# Secoisolariciresinol dehydrogenase (VIT_06s0080g00980), Vitis vinifera [F6HHD0]

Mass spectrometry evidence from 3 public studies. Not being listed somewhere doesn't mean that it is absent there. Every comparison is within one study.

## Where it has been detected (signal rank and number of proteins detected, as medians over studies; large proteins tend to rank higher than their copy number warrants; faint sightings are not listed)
• leaf | rank 96 of 2900 (1 study)
• leaf (Vitis vinifera with Grapevine red blotch virus) | rank 130 of 3000 (1 study)
• young leaf (Vitis vinifera with Grapevine red blotch virus) | rank 290 of 2400 (1 study)
• young leaf | rank 310 of 2400 (1 study)
• leaf petiole (Vitis vinifera with Grapevine red blotch virus) | rank 740 of 4000 (1 study)
• leaf petiole | rank 910 of 3900 (1 study)
• berry skin (Vitis vinifera with Vitis berlandieri with Vitis riparia) | rank 470 of 1000 (1 study)
• berry skin | rank 560 of 940 (1 study)
• berry skin (Vitis vinifera with Vitis labrusca) | rank 550 of 820 (1 study)

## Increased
• veraison vs pre-veraison, in berry mesocarp of Niagara Rosada grapevine: 2.3x (n=3)
• post-veraison vs pre-veraison, in berry mesocarp of Niagara Rosada grapevine: 3x (n=3)